# Inhibitor of growth protein 5 (Ing5), Mus musculus

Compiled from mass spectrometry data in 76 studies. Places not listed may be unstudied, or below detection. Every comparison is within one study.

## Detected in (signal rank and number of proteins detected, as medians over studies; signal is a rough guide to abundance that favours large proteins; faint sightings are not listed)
• CGR8 cells; #1000 of 6000 (1 study)
• pluripotent stem cells; #2000 of 7000 (1 study)
• Th17 cells; #2300 of 6000 (1 study)
• bone marrow inflammatory monocytes; #2500 of 6700 (1 study)
• naive CD4+ T cells; #2000 of 4200 (2 studies, 2000 to 2100)
• activated CD4+ T cells; #2200 of 4600 (2 studies, 1700 to 2800)
• CD4+ T cells; #2800 of 7100 (5 studies, 2300 to 4600)
• hematopoietic progenitor cells; #2800 of 6600 (1 study)
• J774A.1 cells; #3000 of 5900 (1 study)
• embryonic stem cells; #2700 of 4900 (18 studies, middle half 2400 to 3600)
• glomerulus; #3200 of 6300 (1 study)
• MH22a cells; #3200 of 6300 (1 study)
• naive CD8+ T cells; #2600 of 4300 (1 study)
• retinal progenitor cells; #2800 of 4700 (1 study)
• Neuro-2a cells; #3500 of 7200 (2 studies, 3300 to 3700)
• E0771 cells; #3400 of 6000 (1 study)
• CD8+ T cells; #3900 of 7100 (5 studies, 2000 to 4900)
• spermatocytes; #4000 of 7000 (1 study)
• Th2 cells; #4100 of 7100 (1 study)
• spleen; #4200 of 7100 (2 studies, 3900 to 4400)
• BV-2 cells; #3900 of 6100 (2 studies, 3900 to 4000)
• bone marrow-derived macrophages; #4500 of 7800 (1 study)
• peritoneal macrophages; #4300 of 6800 (1 study)
• spermatogonia; #4400 of 7300 (1 study)
• pancreas; #4700 of 7900 (1 study)
• NIH-3T3 cells; #4300 of 6800 (1 study)
• activated B cells; #4600 of 7800 (2 studies, 4300 to 5000)
• B cells; #4100 of 6000 (1 study)
• neural progenitor cells; #4200 of 6300 (1 study)
• RAW264.7 cells; #4300 of 6200 (1 study)
• microglia; #4800 of 7400 (3 studies, 3500 to 6200)
• T cells; #4900 of 7400 (1 study)
• IMG microglial cells; #5000 of 7700 (2 studies, 4900 to 5000)
• round spermatids; #4700 of 7000 (1 study)
• cultured microglia; #4800 of 7000 (1 study)
• hepatoma cells; #5800 of 8600 (1 study)
• spinal cord macrophages; #5800 of 8400 (1 study)

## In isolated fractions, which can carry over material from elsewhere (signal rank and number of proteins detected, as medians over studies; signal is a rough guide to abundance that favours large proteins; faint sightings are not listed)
• embryonic stem cells, nucleus; #540 of 6700 (1 study)
• pluripotent stem cells, chromatin; #630 of 5600 (1 study)
• embryonic stem cells, chromatin; #790 of 6100 (2 studies, 400 to 1200)
• embryonic stem cells, mitotic chromosomes; #650 of 3100 (1 study)

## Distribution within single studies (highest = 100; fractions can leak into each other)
• blastocyst 100, morula 61
• microglia 100, cultured microglia 44, BV-2 cells 6

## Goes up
• Clpp knockout vs control, both with non-targeting siRNA, in immortalized mouse embryonic fibroblasts: quantified only in CLPP KO (n=3)
• LPS (6 h) vs untreated, in immortalized mouse macrophages (wild type): 7.1× (n=3)
• LPS (24 h) vs untreated, in immortalized mouse macrophages (wild type): 5.3× (n=3)

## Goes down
• activated vs naive, in primary B cells from mouse lymph nodes: 2.4× (n=3)
• TLR9 ligand added vs none, in Rock1 knockout B cells stimulated with anti-IgM and anti-CD40, in splenic CD23+ B cells from mice, purified and stimulated in vitro: 1.6× (n=4)
• Ant2 knockout vs wild type, in CD8 T cells from spleen of mice: quantified only in Wild type (n=5)
• Lonp1 siRNA knockdown vs non-targeting siRNA, both in Clpp knockout cells, in immortalized mouse embryonic fibroblasts: quantified only in CLPP KO (n=3)
• 24 h 2D culture of primary hepatocytes vs whole liver, in primary hepatocytes isolated from liver of adult male C57BL/6NTac mice and 2D-cultured vs liver of adult male C57BL/6NTac mice: 4.4× (n=8)

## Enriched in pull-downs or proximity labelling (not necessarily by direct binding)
• HA-IKZF1 wild-type pull-down vs control cells pull-down, in anti-HA pull-downs from mouse B3 pre-B cells: quantified only in IKZF1 wild type (n=3)
• flow-sorted mitotic chromosomes vs mitotic lysate pellet, in mitotic lysate pellet of metaphase-arrested mouse E14Tg2a embryonic stem cells: 8.1× (n=3)
• BRD2 (anti-mAID) pull-down vs IgG control, in anti-mAID pull-downs from nuclear extracts of mouse embryonic stem cells with endogenous BRD2-mAID-V5: quantified only in BRD2 pull-down (n=3)

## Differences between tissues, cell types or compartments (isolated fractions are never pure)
• kidney vs liver, ZT4, in Mus musculus nuclear extract: 1.8× higher (n=3)

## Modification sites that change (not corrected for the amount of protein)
• S118 phosphorylation (Q9D8Y8): dexamethasone vs untreated, both insulin-stimulated, in mouse 3T3-L1 adipocytes differentiated in culture: 1.7× higher (n=4)
• S118 phosphorylation (Q9D8Y8): EPO vs untreated, wild-type JAK2, in mouse Ba/F3 pro-B cells expressing JAK2: quantified only in WT untreated (n=4)
• S118 phosphorylation (Q9D8Y8): ruxolitinib and EPO vs EPO alone, wild-type JAK2, in mouse Ba/F3 pro-B cells expressing JAK2: quantified only in WT RUX+EPO (n=4)
• S148 phosphorylation (Q9D8Y8): quizartinib (24 h) vs untreated, in mouse Ba/F3 cells expressing FLT3-ITD with the insertion in the juxtamembrane domain: 13× lower (n=4)
• S148 phosphorylation (Q9D8Y8): pilocarpine-induced status epilepticus vs mock treatment, both 4 h after, diazepam given to both, in hippocampus of adult male C57BL/6N mice: 1.8× higher (n=4)